== rrf1 (Putative ribosomal recycling factor, mitochondrial), Schizosaccharomyces pombe ==

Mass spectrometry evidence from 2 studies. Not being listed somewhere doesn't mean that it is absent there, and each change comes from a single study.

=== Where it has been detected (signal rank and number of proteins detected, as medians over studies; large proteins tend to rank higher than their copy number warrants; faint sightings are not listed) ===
cultured cells: no. 2200 of 3600 (1 study)

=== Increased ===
Schizosaccharomyces pombe whole-cell lysates | phosphate-free medium for 8 h vs before starvation | 1.3-fold
Schizosaccharomyces pombe whole-cell lysates | phosphate-free medium for 12 h vs before starvation | 1.4-fold
Schizosaccharomyces pombe whole-cell lysates | phosphate-free medium for 24 h vs before starvation | 1.6-fold